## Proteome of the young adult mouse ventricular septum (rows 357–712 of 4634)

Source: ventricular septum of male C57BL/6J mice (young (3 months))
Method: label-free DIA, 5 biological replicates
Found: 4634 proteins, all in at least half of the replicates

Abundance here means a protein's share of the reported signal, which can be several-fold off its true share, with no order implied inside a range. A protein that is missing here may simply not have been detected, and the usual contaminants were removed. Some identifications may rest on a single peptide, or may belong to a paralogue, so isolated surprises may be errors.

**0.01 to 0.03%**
Abcb8 (Mitochondrial potassium channel ATP-binding subunit); Abhd11 (sn-1-specific diacylglycerol lipase ABHD11); Acad8 (Isobutyryl-CoA dehydrogenase, mitochondrial); Acad9 (Complex I assembly factor ACAD9, mitochondrial); Acot7 (Cytosolic acyl coenzyme A thioester hydrolase); Acox1 (Peroxisomal acyl-coenzyme A oxidase 1); Actn4 (Alpha-actinin-4); Actr2 (Actin-related protein 2); Actr3 (Actin-related protein 3); Acyp2 (Acylphosphatase-2); Adh5 (Alcohol dehydrogenase class-3); Adipoq (Adiponectin); Adsl (Adenylosuccinate lyase); Ahcy (Adenosylhomocysteinase); Ak3 (GTP:AMP phosphotransferase AK3, mitochondrial); Ak4 (Adenylate kinase 4, mitochondrial); Akr7a2 (Aflatoxin B1 aldehyde reductase member 2); Aldh4a1 (Delta-1-pyrroline-5-carboxylate dehydrogenase, mitochondrial).
Ank1 (Ankyrin-1); Anp32a (Acidic leucine-rich nuclear phosphoprotein 32 family member A); Apip (Methylthioribulose-1-phosphate dehydratase); Apoa1 (Apolipoprotein A-I); Arhgdia (Rho GDP-dissociation inhibitor 1); Arl6ip5 (PRA1 family protein 3); Arl8b (ADP-ribosylation factor-like protein 8B); Arpc3 (Actin-related protein 2/3 complex subunit 3); Arpc4 (Actin-related protein 2/3 complex subunit 4); Atad1 (Outer mitochondrial transmembrane helix translocase); Atad3a (ATPase family AAA domain-containing protein 3A); Atic (Bifunctional purine biosynthesis protein ATIC); Atp5f1d (ATP synthase F(1) complex subunit delta, mitochondrial); Bckdhb (2-oxoisovalerate dehydrogenase subunit beta, mitochondrial); Bgn (Biglycan); Bzw2 (eIF5-mimic protein 1); C3 (Complement C3); Calr (Calreticulin).
Camk2d (Calcium/calmodulin-dependent protein kinase type II subunit delta); Cand2 (Cullin-associated NEDD8-dissociated protein 2); Canx (Calnexin); Cat (Catalase); Cavin2 (Caveolae-associated protein 2); Cavin4 (Caveolae-associated protein 4); Cbr1 (Carbonyl reductase [NADPH] 1); Cbr4 (3-oxoacyl-[acyl-carrier-protein] reductase); Cct2 (T-complex protein 1 subunit beta); Cct3 (T-complex protein 1 subunit gamma); Cct6a (T-complex protein 1 subunit zeta); Cct7 (T-complex protein 1 subunit eta); Cct8 (T-complex protein 1 subunit theta); Cdc42 (Cell division control protein 42 homolog); Cdh2 (Cadherin-2); Ces1c (Carboxylesterase 1C); Ces1d (Carboxylesterase 1D); Cisd3 (CDGSH iron-sulfur domain-containing protein 3, mitochondrial).
Cluh (Clustered mitochondria protein homolog); Cmbl (Carboxymethylenebutenolidase homolog); Cnbp (CCHC-type zinc finger nucleic acid binding protein); Coa3 (Cytochrome c oxidase assembly factor 3 homolog, mitochondrial); Col15a1 (Collagen alpha-1(XV) chain); Col1a1 (Collagen alpha-1(I) chain); Coq5 (2-methoxy-6-polyprenyl-1,4-benzoquinol methylase, mitochondrial); Coq6 (Ubiquinone biosynthesis monooxygenase COQ6, mitochondrial); Coq9 (Ubiquinone biosynthesis protein COQ9, mitochondrial); Crip2 (Cysteine-rich protein 2); Ctnna1 (Catenin alpha-1); Ctsd (Cathepsin D); Cyb5r3 (NADH-cytochrome b5 reductase 3); Dcn (Decorin); Ddx39b (Spliceosome RNA helicase Ddx39b); Ddx3x (ATP-dependent RNA helicase DDX3X); Ddx5 (Probable ATP-dependent RNA helicase DDX5); Dglucy (D-glutamate cyclase, mitochondrial).
Dmd (Dystrophin); Dnaja2 (DnaJ homolog subfamily A member 2); Dnpep (Aspartyl aminopeptidase); Dpysl2 (Dihydropyrimidinase-related protein 2); Dync1h1 (Cytoplasmic dynein 1 heavy chain 1); Echdc2 (Enoyl-CoA hydratase domain-containing protein 2, mitochondrial); Ehd1 (EH domain-containing protein 1); Ehd2 (EH domain-containing protein 2); Ehd4 (EH domain-containing protein 4); Eif4a2 (Eukaryotic initiation factor 4A-II); Eif4e (Eukaryotic translation initiation factor 4E); Eif5a (Eukaryotic translation initiation factor 5A-1); Endog (Endonuclease G, mitochondrial); Etfrf1 (Electron transfer flavoprotein regulatory factor 1); Fabp5 (Fatty acid-binding protein 5); Fam210a (Protein FAM210A); Fbn1 (Fibrillin-1); Fbp2 (Fructose-1,6-bisphosphatase isozyme 2).
Fgb (Fibrinogen beta chain); Fkbp4 (Peptidyl-prolyl cis-trans isomerase FKBP4); Fxyd1 (Phospholemman); Gart (Trifunctional purine biosynthetic protein adenosine-3); Gcdh (Glutaryl-CoA dehydrogenase, mitochondrial); Gfm1 (Elongation factor G, mitochondrial); Ghitm (Growth hormone-inducible transmembrane protein); Glod4 (Glyoxalase domain-containing protein 4); Gmpr (GMP reductase 1); Gnai2 (Guanine nucleotide-binding protein G(i) subunit alpha-2); Gnas (Guanine nucleotide-binding protein G(s) subunit alpha isoforms XLas); Gnb1 (Guanine nucleotide-binding protein G(I)/G(S)/G(T) subunit beta-1); Gpd1 (Glycerol-3-phosphate dehydrogenase [NAD(+)], cytoplasmic); Gpd1l (Glycerol-3-phosphate dehydrogenase 1-like protein); Gpx3 (Glutathione peroxidase 3); Gsn (Gelsolin); Gsr (Glutathione reductase, mitochondrial); Gstm5 (Glutathione S-transferase Mu 5).
Gys1 (Glycogen [starch] synthase, muscle); H1-5 (Histone H1.5); H2az1/H2az2 (Histone H2A.Z); Hdhd2 (Haloacid dehalogenase-like hydrolase domain-containing protein 2); Hhatl (Protein-cysteine N-palmitoyltransferase HHAT-like protein); Hibadh (3-hydroxyisobutyrate dehydrogenase, mitochondrial); Hnrnpa1 (Heterogeneous nuclear ribonucleoprotein A1); Hnrnpab (Heterogeneous nuclear ribonucleoprotein A/B); Hnrnpd (Heterogeneous nuclear ribonucleoprotein D0); Hnrnpu (Heterogeneous nuclear ribonucleoprotein U); Hp1bp3 (Heterochromatin protein 1-binding protein 3); Hsd17b4 (Peroxisomal multifunctional enzyme type 2); Hsp90aa1 (Heat shock protein HSP 90-alpha); Hspa12b (Heat shock 70 kDa protein 12B); Hspa4 (Heat shock 70 kDa protein 4); Hspb1 (Heat shock protein beta-1); Iba57 (Iron-sulfur cluster assembly factor IBA57, mitochondrial); Idh1 (Isocitrate dehydrogenase [NADP] cytoplasmic).
Ighg2b (Immunoglobulin heavy constant gamma 2B); Isoc2a (Isochorismatase domain-containing protein 2A); Itgb1 (Integrin beta-1); Jph2 (Junctophilin-2); Kars1 (Lysine--tRNA ligase); Kgd4 (Alpha-ketoglutarate dehydrogenase component 4); Klhl41 (Kelch-like protein 41); Kng1 (Kininogen-1); Lamb1 (Laminin subunit beta-1); Lamb2 (Laminin subunit beta-2); Lamc1 (Laminin subunit gamma-1); Lap3 (Cytosol aminopeptidase); Letm1 (Mitochondrial proton/calcium exchanger protein); Lims1 (LIM and senescent cell antigen-like-containing domain protein 1); Lman2 (Vesicular integral-membrane protein VIP36); Lmod2 (Leiomodin-2); Lpl (Lipoprotein lipase); Maob (Amine oxidase [flavin-containing] B).
Map4 (Microtubule-associated protein 4); Me3 (NADP-dependent malic enzyme, mitochondrial); Mgst3 (Glutathione S-transferase 3, mitochondrial); Micos13 (MICOS complex subunit MIC13); Mif (Macrophage migration inhibitory factor); Mlycd (Malonyl-CoA decarboxylase, mitochondrial); Mmut (Methylmalonyl-CoA mutase, mitochondrial); Mpi (Mannose-6-phosphate isomerase); Msra (Mitochondrial peptide methionine sulfoxide reductase); Msrb2 (Methionine-R-sulfoxide reductase B2, mitochondrial); Mtch1 (Mitochondrial carrier homolog 1); Mtnd4 (NADH-ubiquinone oxidoreductase chain 4); Myadm (Myeloid-associated differentiation marker); Myh7 (Myosin-7); Myh9 (Myosin-9); Myl12b (Myosin regulatory light chain 12B); Myl7 (Myosin regulatory light chain 2, atrial isoform); Myl9 (Myosin regulatory light polypeptide 9).
Mylk3 (Myosin light chain kinase 3); Myo1c (Unconventional myosin-Ic); Nampt (Nicotinamide phosphoribosyltransferase); Naxe (NAD(P)H-hydrate epimerase); Nceh1 (Neutral cholesterol ester hydrolase 1); Ncl (Nucleolin); Ndrg2 (Protein NDRG2); Ndufa8 (NADH dehydrogenase [ubiquinone] 1 alpha subcomplex subunit 8); Ndufaf4 (NADH dehydrogenase [ubiquinone] 1 alpha subcomplex assembly factor 4); Ndufb2 (NADH dehydrogenase [ubiquinone] 1 beta subcomplex subunit 2, mitochondrial); Ndufb6 (NADH dehydrogenase [ubiquinone] 1 beta subcomplex subunit 6); Ndufs6 (NADH dehydrogenase [ubiquinone] iron-sulfur protein 6, mitochondrial); Ndufs8 (NADH dehydrogenase [ubiquinone] iron-sulfur protein 8, mitochondrial); Ndufv2 (NADH dehydrogenase [ubiquinone] flavoprotein 2, mitochondrial); Nexn (Nexilin); Nfs1 (Cysteine desulfurase); Npepps (Puromycin-sensitive aminopeptidase); Nqo1 (NAD(P)H dehydrogenase [quinone] 1).
Obscn (Obscurin); Ociad1 (OCIA domain-containing protein 1); Ola1 (Obg-like ATPase 1); Opa1 (Dynamin-like GTPase OPA1, mitochondrial); Opa3 (Optic atrophy 3 protein homolog); Pa2g4 (Proliferation-associated protein 2G4); Pacsin2 (Protein kinase C and casein kinase substrate in neurons protein 2); Paics (Bifunctional phosphoribosylaminoimidazole carboxylase/phosphoribosylaminoimidazole succinocarboxamide synthetase); Park7 (Parkinson disease protein 7 homolog); Pcbp1 (Poly(rC)-binding protein 1); Pcbp2 (Poly(rC)-binding protein 2); Pdpr (Pyruvate dehydrogenase phosphatase regulatory subunit, mitochondrial); Pgam1 (Phosphoglycerate mutase 1); Pgm5 (Phosphoglucomutase-like protein 5); Pgp (Glycerol-3-phosphate phosphatase); Plec (Plectin); Plin3 (Perilipin-3); Plpbp (Pyridoxal phosphate homeostasis protein).
Pmpca (Mitochondrial-processing peptidase subunit alpha); Ppib (Peptidyl-prolyl cis-trans isomerase B); Ppid (Peptidyl-prolyl cis-trans isomerase D); Ppif (Peptidyl-prolyl cis-trans isomerase F, mitochondrial); Ppp1ca (Serine/threonine-protein phosphatase PP1-alpha catalytic subunit); Ppp2cb (Serine/threonine-protein phosphatase 2A catalytic subunit beta isoform); Prdx2 (Peroxiredoxin-2); Prdx4 (Peroxiredoxin-4); Prelp (Prolargin); Prkar2a (cAMP-dependent protein kinase type II-alpha regulatory subunit); Psma1 (Proteasome subunit alpha type-1); Psma4 (Proteasome subunit alpha type-4); Psma6 (Proteasome subunit alpha type-6); Psmb7 (Proteasome subunit beta type-7); Psmc1 (26S proteasome regulatory subunit 4); Psmc4 (26S proteasome regulatory subunit 6B); Ptges3 (Prostaglandin E synthase 3); Ptgr2 (Prostaglandin reductase 2).
Ptgr3 (Prostaglandin reductase-3); Pura (Transcriptional activator protein Pur-alpha); Rab10 (Ras-related protein Rab-10); Rab11b (Ras-related protein Rab-11B); Rab14 (Ras-related protein Rab-14); Rab18 (Ras-related protein Rab-18); Rab1a (Ras-related protein Rab-1A); Rab21 (Ras-related protein Rab-21); Rab5c (Ras-related protein Rab-5C); Rab7a (Ras-related protein Rab-7a); Rdx (Radixin); Rhoa (Transforming protein RhoA); Rmdn1 (Regulator of microtubule dynamics protein 1); Rpl10a (Large ribosomal subunit protein uL1); Rpl10l/Rpl10 (Large ribosomal subunit protein uL16-like); Rpl13a (Large ribosomal subunit protein uL13); Rpl15 (Large ribosomal subunit protein eL15); Rpl17 (Large ribosomal subunit protein uL22).
Rpl21 (Large ribosomal subunit protein eL21); Rpl23 (Large ribosomal subunit protein uL14); Rpl30 (Large ribosomal subunit protein eL30); Rpl34 (Large ribosomal subunit protein eL34); Rpl35 (Large ribosomal subunit protein uL29); Rpl38 (Large ribosomal subunit protein eL38); Rpl5 (Large ribosomal subunit protein uL18); Rpl7a (Large ribosomal subunit protein eL8); Rpl9 (Large ribosomal subunit protein uL6); Rplp0 (Large ribosomal subunit protein uL10); Rps10 (Small ribosomal subunit protein eS10); Rps13 (Small ribosomal subunit protein uS15); Rps15a (Small ribosomal subunit protein uS8); Rps19 (Small ribosomal subunit protein eS19); Rps2 (Small ribosomal subunit protein uS5); Rps20 (Small ribosomal subunit protein uS10); Rps25 (Small ribosomal subunit protein eS25); Rps27 (Small ribosomal subunit protein eS27).
Rps28 (Small ribosomal subunit protein eS28); Rps8 (Small ribosomal subunit protein eS8); Rras (Ras-related protein R-Ras); Rtcb (RNA-splicing ligase RtcB homolog); Rtn4ip1 (NAD(P)H oxidoreductase RTN4IP1, mitochondrial); Sar1b (Small COPII coat GTPase SAR1B); Sccpdh (Saccharopine dehydrogenase-like oxidoreductase); Sdhd (Succinate dehydrogenase [ubiquinone] cytochrome b small subunit, mitochondrial); Serpina3k (Serine protease inhibitor A3K); Serpinb6 (Serpin B6); Sgcb (Beta-sarcoglycan); Sgcd (Delta-sarcoglycan); Sgcg (Gamma-sarcoglycan); Shmt2 (Serine hydroxymethyltransferase, mitochondrial); Slc16a1 (Monocarboxylate transporter 1); Slc8a1 (Sodium/calcium exchanger 1); Smyd1 (Histone-lysine N-methyltransferase Smyd1); Snrpe (Small nuclear ribonucleoprotein E).
Snta1 (Alpha-1-syntrophin); Sod1 (Superoxide dismutase [Cu-Zn]); Sqor (Sulfide:quinone oxidoreductase, mitochondrial); Srsf1 (Serine/arginine-rich splicing factor 1); Sspn (Sarcospan); St13 (Hsc70-interacting protein); Stip1 (Stress-induced-phosphoprotein 1); Syncrip (Heterogeneous nuclear ribonucleoprotein Q); Synpo (Synaptopodin); Synpo2l (Synaptopodin 2-like protein); Taco1 (Translational activator of cytochrome c oxidase 1); Tagln2 (Transgelin-2); Taldo1 (Transaldolase); Tbca (Tubulin-specific chaperone A); Tcp1 (T-complex protein 1 subunit alpha); Tfam (Transcription factor A, mitochondrial); Tgm2 (Protein-glutamine gamma-glutamyltransferase 2); Timm44 (Mitochondrial import inner membrane translocase subunit TIM44).
Tmem126a (Transmembrane protein 126A); Tmem65 (Transmembrane protein 65); Tmlhe (Trimethyllysine dioxygenase, mitochondrial); Tmod1 (Tropomodulin-1); Tns1 (Tensin-1); Trap1 (Heat shock protein 75 kDa, mitochondrial); Tsfm (Elongation factor Ts, mitochondrial); Tuba8 (Tubulin alpha-8 chain); Txlnb (Beta-taxilin); Uba1 (Ubiquitin-like modifier-activating enzyme 1); Ube2l3 (Ubiquitin-conjugating enzyme E2 L3); Ube2m (NEDD8-conjugating enzyme Ubc12); Ube2v1 (Ubiquitin-conjugating enzyme E2 variant 1); Unc45b (Protein unc-45 homolog B); Uqcrh (Cytochrome b-c1 complex subunit 6, mitochondrial); Usp5 (Ubiquitin carboxyl-terminal hydrolase 5); Vapb (Vesicle-associated membrane protein-associated protein B); Vps26a (Vacuolar protein sorting-associated protein 26A).
Vps35 (Vacuolar protein sorting-associated protein 35); Wars1 (Tryptophan--tRNA ligase, cytoplasmic); Ywhab (14-3-3 protein beta/alpha); Ywhae (14-3-3 protein epsilon); Ywhah (14-3-3 protein eta).

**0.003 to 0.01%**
Acp6 (Lysophosphatidic acid phosphatase type 6); Anxa11 (Annexin A11); Art3 (Ecto-ADP-ribosyltransferase 3); Cct4 (T-complex protein 1 subunit delta); Coq7 (NADPH-dependent 3-demethoxyubiquinone 3-hydroxylase, mitochondrial); Dars1 (Aspartate--tRNA ligase, cytoplasmic); Eif2s1 (Eukaryotic translation initiation factor 2 subunit 1); Eif3c (Eukaryotic translation initiation factor 3 subunit C); Fundc2 (FUN14 domain-containing protein 2); Gpt (Alanine aminotransferase 1); Gpx1 (Glutathione peroxidase 1).
Gstz1 (Maleylacetoacetate isomerase); Hmgcl (Hydroxymethylglutaryl-CoA lyase, mitochondrial); Hnrnph2 (Heterogeneous nuclear ribonucleoprotein H2); Ide (Insulin-degrading enzyme); Ighg1 (Ig gamma-1 chain C region secreted form); Isoc1 (Isochorismatase domain-containing protein 1); Kyat1 (Kynurenine--oxoglutarate transaminase 1); L2hgdh (L-2-hydroxyglutarate dehydrogenase, mitochondrial); Lnpep (Leucyl-cystinyl aminopeptidase); Mtx1 (Metaxin-1); Nmnat3 (Nicotinamide/nicotinic acid mononucleotide adenylyltransferase 3).
Pc (Pyruvate carboxylase, mitochondrial); Pfkl (ATP-dependent 6-phosphofructokinase, liver type); Pitrm1 (Presequence protease, mitochondrial); Ppp1cb (Serine/threonine-protein phosphatase PP1-beta catalytic subunit); Ppp1r14c (Protein phosphatase 1 regulatory subunit 14C); Ppp2r1a (Serine/threonine-protein phosphatase 2A 65 kDa regulatory subunit A alpha isoform); Prkar1a (cAMP-dependent protein kinase type I-alpha regulatory subunit); Psmd7 (26S proteasome non-ATPase regulatory subunit 7); Ptges2 (Prostaglandin E synthase 2); Ralb (Ras-related protein Ral-B); Rpl3l (Large ribosomal subunit protein uL3-like).
Rpl8 (Large ribosomal subunit protein uL2); Slc25a31 (ADP/ATP translocase 4); Slc4a1 (Band 3 anion transport protein); Spr (Sepiapterin reductase); Srsf7 (Serine/arginine-rich splicing factor 7); Surf4 (Surfeit locus protein 4); Tango2 (Transport and Golgi organization 2 homolog); Timm13 (Mitochondrial import inner membrane translocase subunit Tim13); Tln1 (Talin-1); Tmed10 (Transmembrane emp24 domain-containing protein 10); Tmem109 (Voltage-gated monoatomic cation channel TMEM109).
Tmpo (Lamina-associated polypeptide 2, isoforms beta/delta/epsilon/gamma).